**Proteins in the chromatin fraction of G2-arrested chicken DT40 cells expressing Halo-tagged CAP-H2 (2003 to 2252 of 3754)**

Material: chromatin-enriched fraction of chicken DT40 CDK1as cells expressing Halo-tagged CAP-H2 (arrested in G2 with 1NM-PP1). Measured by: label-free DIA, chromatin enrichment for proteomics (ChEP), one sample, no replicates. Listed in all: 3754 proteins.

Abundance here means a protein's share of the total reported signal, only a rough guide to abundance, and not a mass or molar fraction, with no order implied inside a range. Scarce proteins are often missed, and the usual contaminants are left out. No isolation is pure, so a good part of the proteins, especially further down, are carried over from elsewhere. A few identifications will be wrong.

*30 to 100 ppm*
* RING-type E3 ubiquitin transferase (A0A8V0X6G2)
* Uncharacterized protein (A0A8V0XM53)
* Uncharacterized protein (A0A8V1A7L4)
* ATP binding cassette subfamily F member 3 (ABCF3) [A0A8V0YXV2]
* Acyl-CoA dehydrogenase family member 9 (ACAD9) [F1NEF6]
* Actinin alpha 2 (ACTN2) [A0A8V0XVZ5]
* Alpha-actinin-4 (ACTN4) [A0A8V0Y5A6]
* Actin related protein 10 (ACTR10) [F1NG10]
* Actin-related protein 2 (ACTR2) [P53488]
* Actin-related protein 3 (ACTR3) [Q90WD0]
* tRNA-specific adenosine deaminase 1 (ADAT1) [A0A8V0Y190]
* Adhesion regulating molecule 1 (ADRM1) [A0A8V0ZSM5]
* Glycogen debranching enzyme (AGL) [A0A8V0ZQ64]
* AH receptor-interacting protein (AIP) [Q7T048]
* A-kinase anchoring protein 9 (AKAP9) [A0A8V0XKR6]
* Annexin (ANXA11) [A0A8V0Y3W6]
* AP-3 complex subunit beta (AP3B1) [A0A8V0YIV3]
* AP-3 complex subunit mu-1 (AP3M1) [A0A8V0ZNE7]
* Rho GTPase activating protein 19 (ARHGAP19) [A0A8V0Z8U5]
* Rho guanine nucleotide exchange factor 6 (ARHGEF6) [Q5ZLR6]
* Sugar phosphate phosphatase (ARMT1) [A0A8V0XT60]
* V-type proton ATPase catalytic subunit A (ATP6V1A) [Q90647]
* BAG cochaperone 2 (BAG2) [R4GL30]
* BH3-interacting domain death agonist (BID) [Q8JGM8]
* Baculoviral IAP repeat containing 6 (BIRC6) [A0A8V0XP61]
* BRCA1 associated ATM activator 1 (BRAT1) [A0A8V0ZBQ7]
* B-related factor 1 (BRF1) [F1NQ85]
* BUB1 mitotic checkpoint serine/threonine kinase B (BUB1B) [A0A8V0ZYE8]
* Nuclear nucleic acid-binding protein C1D (C1D) [A0A8V0Z4G5]
* Complement component 1 Q subcomponent-binding protein, mitochondrial (C1QBP) [A0A8V1AMS0]
* Caspase-2 (CASP2) [Q98943]
* Probable splicing factor YJU2B (CCDC130) [A0A8V0X8W5]
* Coiled-coil domain containing 71 (CCDC71) [A0A8V0ZSV6]
* Coiled-coil domain containing 77 (CCDC77) [A0A8V0YGZ6]
* Splicing factor YJU2 (CCDC94) [A0A8V1A278]
* Cyclin-H (CCNH) [A0A8V0XW87]
* Cyclin-L1 (CCNL1) [A0A8V0X2N2]
* Cell division cycle 45 (CDC45) [A0A8V0ZSM4]
* Centromere protein K (CENPK) [Q1T7C1]
* Centromere protein Q (CENPQ) [Q1T764]
* Centromere protein S (CENPS) [E1BSW7]
* Cytoskeleton associated protein 2 (CKAP2) [A0A8V0XFY2]
* Claspin (CLSPN) [A0A8V0YSE4]
* Cms1 ribosomal small subunit homolog (yeast) (CMSS1) [A0A8V0XME5]
* Cap-specific mRNA (nucleoside-2'-O-)-methyltransferase 1 (CMTR1) [A0A8V0ZDM0]
* CCR4-NOT transcription complex subunit 10 (CNOT10) [Q5ZIW2]
* Conserved oligomeric Golgi complex subunit 5 (COG5) [A0A8V0Y2F8]
* COMM domain-containing protein 6 (COMMD6) [A0A8V0X6G5]
* Copine 3 (CPNE3) [A0A8V0YMC1]
* Cullin 2 (CUL2) [A0A8V0XHD8]
* Ubiquitin carboxyl-terminal hydrolase CYLD (CYLD) [A0A8V0ZJC8]
* Lanosterol 14-alpha demethylase (CYP51A1) [A0A8V0XK18]
* Lariat debranching enzyme (DBR1) [Q5ZLM2]
* 5' exonuclease Apollo (DCLRE1B) [Q5QJC3]
* Dynactin subunit 1 (DCTN1) [A0A8V0XP42]
* 7-dehydrocholesterol reductase (DHCR7) [A0A8V0ZGK4]
* Dihydroorotate dehydrogenase (quinone), mitochondrial (DHODH) [A0A8V0XXT5]
* dynamin GTPase (DNM3) [A0A8V0YTL7]
* Dedicator of cytokinesis 8 (DOCK8) [A0A8V0Y442]
* Dihydropyrimidinase-related protein 2 (DPYSL2) [Q90635]
* Enhancer of mRNA-decapping protein 3 (EDC3) [A0A8V0ZHT9]
* Erythroid differentiation regulatory factor 1 (EDRF1) [A0A8V0XFQ7]
* Eukaryotic translation initiation factor 2A (EIF2A) [Q5ZKC1]
* Eukaryotic translation initiation factor 4E (EIF4E) [A0A8V0XMZ0]
* Eukaryotic translation initiation factor 4E family member 2 (EIF4E2) [A0A8V0Z488]
* Engulfment and cell motility 1 (ELMO1) [A0A8V0YZ47]
* Mitotic deacetylase associated SANT domain protein (ELMSAN1) [A0A8V0ZM69]
* Extended synaptotagmin 1 (ESYT1) [A0A8V1A0A0]
* Eukaryotic peptide chain release factor subunit 1 (ETF1) [A0A8V0YDD4]
* Ena/VASP-like protein (EVL) [A0A8V0Z381]
* Ribosomal RNA-processing protein 42 (EXOSC7) [A0A8V0Z0X7]
* Protein FAM133 (FAM133) [Q5ZLM8]
* CYFIP related Rac1 interactor B (FAM49B) [A0A8V0XSR7]
* Squalene synthase (FDFT1) [A0A8V0Y4C3]
* Fidgetin-like protein 1 (FIGNL1) [A0A8V0X8J6]
* FAD synthase (FLAD1) [A0A8V1AB50]
* UAP56-interacting factor (FYTTD1) [A0A8V0YRY4]
* GA binding protein transcription factor subunit beta 2 (GABPB2) [A0A8V1AEY0]
* GTPase activating protein and VPS9 domains 1 (GAPVD1) [A0A3Q2TVQ8]
* Glutamate--cysteine ligase (GCLC) [F1NQZ9]
* Gem nuclear organelle associated protein 4 (GEMIN4) [A0A8V1ANR2]
* GIPC PDZ domain containing family member 1 (GIPC1) [A0A8V0XKL1]
* Lactoylglutathione lyase (GLO1) [A0A1L1RZK1]
* Guanine nucleotide-binding protein G(i) subunit alpha-2 (GNAI2) [P50147]
* Glucosamine (UDP-N-acetyl)-2-epimerase/N-acetylmannosamine kinase (GNE) [A0A8V0YL47]
* GON-4-like protein (GON4L) [A0A8V1ADR8]
* Aspartate aminotransferase, cytoplasmic (GOT1) [P00504]
* Gephyrin (GPHN) [A0A8V0ZD58]
* Hematopoietic cell-specific Lyn substrate 1 (HCLS1) [A0A8V0XXK6]
* Vigilin (HDLBP) [A0A8V1A0C9]
* Highly divergent homeobox (HDX) [Q5ZKW8]
* E3 ubiquitin-protein ligase (HECTD1) [A0A8V0XV28]
* 3-hydroxy-3-methylglutaryl coenzyme A reductase (HMGCR) [A0A8V0Y352]
* Checkpoint protein (HUS1) [A0A1D5PTJ5]
* isoleucine--tRNA ligase (IARS) [A0A8V1AAK5]
* Immunoglobulin-binding protein 1 (IGBP1) [A0A8V0YVE4]
* INO80 complex subunit B-like conserved region domain-containing protein (INO80B) [A0A8V0XK92]
* INO80 complex subunit C (INO80C) [A0A8V0XTT9]
* Integrator complex subunit 6 like (INTS6L) [E1BZM3]
* Integrator complex subunit 8 (INTS8) [A0A8V0YFE2]
* Kinesin family member 15 (KIF15) [A0A8V0Z5V9]
* Kinesin-like protein KIF18B (KIF18B) [Q5ZLK6]
* Chromosome-associated kinesin KIF4 (KIF4) [Q90640]
* Kin17 DNA and RNA binding protein (KIN) [A0A8V0XK22]
* Glutathione S-transferase LANCL1 (LANCL1) [A0A8V0Y5A9]
* La ribonucleoprotein 1, translational regulator (LARP1) [A0A8V0Z015]
* leucine--tRNA ligase (LARS) [A0A8V0Z3U7]
* LIM domain kinase 1 (LIMK1) [Q8QFP8]
* Lin-9 DREAM MuvB core complex component (LIN9) [A0A8V0Z1P6]
* Zinc finger PHD-type domain-containing protein (LOC101747338) [A0A8V0YJF0]
* Zinc finger MIZ-type containing 2 (LOC107054982) [A0A8V0Z0L7]
* Uncharacterized protein (LOC420374) [A0A8V1AFN9]
* Deoxyribodipyrimidine photo-lyase (LOC424919) [A0A8V0YRT6]
* Large subunit GTPase 1 homolog (LSG1) [Q5ZJD3]
* U6 snRNA-associated Sm-like protein LSm8 (LSM8) [A0A8V0XBA1]
* alpha-mannosidase (MAN2C1) [A0A8V0ZHZ5]
* MCF.2 cell line derived transforming sequence (MCF2) [A0A8V0Z8I5]
* Microcephalin 1 (MCPH1) [A0A8V0XBT3]
* Mediator of RNA polymerase II transcription subunit 19 (MED19) [A0A8V1A7Y5]
* Mediator of RNA polymerase II transcription subunit 8 (MED8) [A0A8V0ZI63]
* Bifunctional lysine-specific demethylase and histidyl-hydroxylase (MINA) [A0A8V0XS76]
* MLX interacting protein (MLXIP) [A0A8V0ZXJ9]
* M-phase specific PLK1 interacting protein (MPLKIP) [A0A8V0YX85]
* MSL complex subunit 1 (MSL1) [A0A8V1A1D5]
* Mitochondrial carrier 2 (Mtch2) [Q9PVL6]
* Major vault protein (MVP) [Q5ZMI4]
* Myb-related protein B (MYBL2) [Q03237]
* Myosin light chain kinase 2, skeletal/cardiac muscle (MYLK2) [A0A8V0YPY7]
* NEDD4-binding protein 1 (N4BP1) [Q5ZLE9]
* Nascent polypeptide-associated complex alpha subunit (NACA) [A0A8V0ZWP4]
* H/ACA ribonucleoprotein complex non-core subunit NAF1 (NAF1) [A0A8V0XQ89]
* Neurochondrin (NCDN) [A0A8V0YTD0]
* Neutrophil cytosolic factor 1C pseudo (NCF1C) [A0A8V1ACM1]
* Adaptin ear-binding coat-associated protein 1 (NECAP1) [A0A8V1A2C4]
* non-specific serine/threonine protein kinase (NEK1) [A0A8V0Y074]
* Nuclear envelope integral membrane protein 1 (NEMP1) [A0A8V1A9X4]
* Nuclear factor of activated T-cells 5 (NFAT5) [A0A8V0Y5J9]
* cysteine desulfurase (NFS1) [A0A8V0ZPZ9]
* Nuclear transcription factor Y subunit gamma (NFYC) [A0A8V0YZQ1]
* Peptide-N(4)-(N-acetyl-beta-glucosaminyl)asparagine amidase (NGLY1) [Q5ZJM3]
* NAD(P) dependent steroid dehydrogenase-like (NSDHL) [A0A8V0YP23]
* Vesicle-fusing ATPase (NSF) [A0A8V1ACD8]
* NSL1, MIS12 kinetochore complex component (Nsl1/DC31) [Q1T766]
* Neutral sphingomyelinase activation associated factor (NSMAF) [A0A8V0XC36]
* NSE3 homolog, SMC5-SMC6 complex component (NSMCE3) [A0A8V0X2V8]
* Non-structural maintenance of chromosomes element 4 (NSMCE4A) [A0A8V0X2D1]
* Cytosolic purine 5'-nucleotidase (NT5C2) [Q5ZIZ4]
* protein N-terminal methyltransferase (NTMT1) [A0A8V1A6T4]
* Nuclear transport factor 2 (NUTF2) [F1NLL4]
* Non-histone chromosomal protein HMG-14A (P12902)
* Prolyl 4-hydroxylase subunit alpha-1 (P4HA1) [A0A8V0ZHL9]
* Protein PAT1 homolog 1 (PATL1) [A0A8V0ZKB8]
* Paired box protein Pax-9 (PAX9) [A0A8V0XDU9]
* Paracaspase 2 (PCASP2) [A0A8V1AF14]
* Phosphorylated CTD interacting factor 1 (PCIF1) [A0A8V0YWB0]
* Pericentrin (PCNT) [A0A8V0YQC6]
* PDGFA associated protein 1 (PDAP1) [A0A8V0ZQB9]
* Protein disulfide-isomerase A4 (PDIA4) [A0A8V0XTG7]
* PDZ and LIM domain protein 7 (PDLIM7) [A0A8V0Y8I1]
* PHD finger protein 20 (PHF20) [A0A8V0ZTD9]
* 14 kDa phosphohistidine phosphatase (PHPT1) [A0A8V1A8U1]
* PHD and ring finger domains 1 (PHRF1) [A0A8V0ZSW0]
* Protein inhibitor of activated STAT 1 (PIAS1) [A0A8V0YZY2]
* Progesterone immunomodulatory binding factor 1 (PIBF1) [A0A8V0X6J2]
* Phosphoinositide 3-kinase adapter protein 1 (PIK3AP1) [Q9DDT2]
* PNN interacting serine and arginine rich protein (PNISR) [A0A8V0XJC7]
* DNA polymerase eta (POLH) [Q5ZIW9]
* inorganic diphosphatase (PPA2) [A0A8V0XKR9]
* Peptidyl-prolyl cis-trans isomerase-like 3 (PPIL3) [Q5ZLV2]
* Serine/threonine-protein phosphatase (PPP1CC) [A0A8V0ZYK3]
* Serine/threonine-protein phosphatase 2A 55 kDa regulatory subunit B delta isoform (PPP2R2D) [Q5ZIY5]
* Protein phosphatase 2 regulatory subunit B'epsilon (PPP2R5E) [F1NLM6]
* Putative WW-binding domain-containing protein (PPP4R1L) [E1BTJ9]
* Serine/threonine-protein phosphatase (PPP6C) [Q5ZIV0]
* Pre-mRNA-splicing factor 18 (PRPF18) [A0A8V0XQ85]
* Proteasome subunit alpha type (PSMA3) [Q5ZLI2]
* Proteasome 26S subunit, non-ATPase 10 (PSMD10) [F1P1R3]
* 26S proteasome non-ATPase regulatory subunit 6 (PSMD6) [A0A8V0Z6E1]
* Phosphoserine phosphatase (PSPH) [A0A8V1ALE8]
* Queuine tRNA-ribosyltransferase accessory subunit 2 (QTRT2) [A0A8V0XXC1]
* Ras-related protein Rab-18 (RAB18) [Q5ZLG1]
* Ras-related protein Rab-33B (RAB33B) [Q5ZHV1]
* Ras-related protein Rab-5C (RAB5C) [Q98932]
* Ras-related protein Rab-8A (RAB8A) [Q5F470]
* RAD17 checkpoint clamp loader component (RAD17) [A0A8V0Y0C4]
* RAD54-like 2 (S. cerevisiae) (RAD54L2) [A0A8V1ABD1]
* Cell cycle checkpoint control protein RAD9A (rad9) [Q76F79]
* RAN binding protein 1 (RANBP1) [A0A8V0Z8Z7]
* RAN binding protein 9 (RANBP9) [A0A8V0Y811]
* Ras-related protein Rap-1b (RAP1B) [Q5ZHX1]
* Ras association domain family member 2 (RASSF2) [A0A1D5NWM8]
* RNA-binding protein 24 (RBM24) [Q5ZMA3]
* RNA exonuclease 2 (REXO2) [A0A1L1RK74]
* Ras homolog family member A (RHOA) [A0A8V1AGG4]
* E3 ubiquitin-protein ligase RING2 (RNF2) [A0A8V0YEK4]
* RNA-binding region-containing protein 3 (RNPC3) [A0A8V0ZU58]
* Large ribosomal subunit protein eL31 (RPL31) [A0A1L1RT94]
* Dolichyl-diphosphooligosaccharide--protein glycosyltransferase subunit 2 (RPN2) [A0A8V0ZNL3]
* 40S ribosomal protein S24 (RPS24) [A0A8V0ZLU2]
* Round spermatid basic protein 1 like (RSBN1) [A0A8V1AAX6]
* GTP-binding protein SAR1a (SAR1A) [A0A8V0ZRZ2]
* Sec1 family domain containing 2 (SCFD2) [A0A1D5NZ00]
* Scribble planar cell polarity protein (SCRIB) [A0A8V0XTC7]
* Syndecan binding protein (SDCBP) [A0A8V0X7P4]
* Protein SEC13 homolog (SEC13) [A0A8V0ZWR5]
* Splicing factor 3b subunit 4 (SF3B4) [H9L019]
* SH3 domain-binding glutamic acid-rich-like protein 1 (SH3BGRL) [A0A8V0Z2K4]
* long-chain-fatty-acid--CoA ligase (SLC27A4) [A0A8V1ABS5]
* Survival of motor neuron (SMN) [A0A8V0Y204]
* U1 small nuclear ribonucleoprotein C (SNRPC) [E1C6F0]
* Superoxide dismutase [Cu-Zn] (SOD1) [P80566]
* Kinetochore protein SPC25 (SPC25) [A0A8V0ZXG0]
* Sepiapterin reductase (SPR) [A0A8V0ZD26]
* Signal recognition particle subunit SRP68 (SRP68) [Q5ZJ33]
* STING ER exit protein (STEEP1) [E1BYZ0]
* Dolichyl-diphosphooligosaccharide--protein glycosyltransferase subunit STT3A (STT3A) [Q5ZLA7]
* E3 ubiquitin-protein ligase CHIP (STUB1) [Q5ZHY5]
* Syntaxin binding protein 3 (STXBP3) [A0A8V0YDV4]
* Transcription factor SPT20 homolog (SUPT20H) [Q5ZM71]
* Transcriptional adaptor 3 (TADA3) [A0A8V0ZDB9]
* TATA-box binding protein associated factor, RNA polymerase I subunit C (TAF1C) [A0A8V0XY31]
* Transducin beta like 1 X-linked receptor 1 (TBL1XR1) [A0A8V0Z5V6]
* TATA-box-binding protein (TBP) [O13270]
* Transcription factor AP-4 (TFAP4) [R4GIE6]
* Tousled like kinase 2 (TLK2) [A0A3Q2TUS7]
* Transmembrane protein 214 (TMEM214) [A0A8V0XVN2]
* Thioredoxin related transmembrane protein 3 (TMX3) [A0A8V0X9Y3]
* tRNA (uracil(54)-C(5))-methyltransferase (TRMT2A) [A0A8V0ZM48]
* Transcription termination factor 1 (TTF1) [R4GLV7]
* Twinfilin actin binding protein 2 (TWF2) [A0A8V1ABZ0]
* protein disulfide-isomerase (TXNDC5) [A0A8V0Y726]
* E2 ubiquitin-conjugating enzyme (UBE2L3) [A0A8V0ZX13]
* Ubiquitin-conjugating enzyme E2 variant 2 (UBE2V2) [Q5F3Z3]
* uridine/cytidine kinase (UCK2) [A0A8V0Y9Y6]
* Ubiquitin carboxyl-terminal hydrolase (USP1) [F1NPR3]
* ubiquitinyl hydrolase 1 (USP34) [A0A3Q2TX44]
* Ubiquitin carboxyl-terminal hydrolase (USP4) [A0A8V1AEB9]
* Tryptophan--tRNA ligase, cytoplasmic (WARS) [E1C2Z5]
* WDFY family member 4 (WDFY4) [A0A8V0Z5Y1]
* WAS/WASL interacting protein family member 1 (WIPF1) [A0A8V0ZWC2]
* Xylulose kinase (XYLB) [A0A8V1A9R9]
* Ubiquitin thioesterase OTU1 (YOD1) [Q5F3A6]
* 14-3-3 protein gamma (YWHAG) [Q5F3W6]
* Zinc finger and BTB domain containing 2 (ZBTB2) [Q5ZIY9]
* Zinc finger CCCH-type containing 7A (ZC3H7A) [A0A8V0ZLR8]
* Zinc finger E-box-binding homeobox 1 (ZEB1) [P36197]
* Zinc finger protein 143 (ZNF143) [A0A8V0ZGP1]
* Zinc finger protein 148 (ZNF148) [A0A8V0Z7H0]
* Zinc finger protein 639 (ZNF639) [A0A8V0Z525]
* Zinc finger HIT domain-containing protein 3 (ZNHIT3) [A0A8V1AGE7]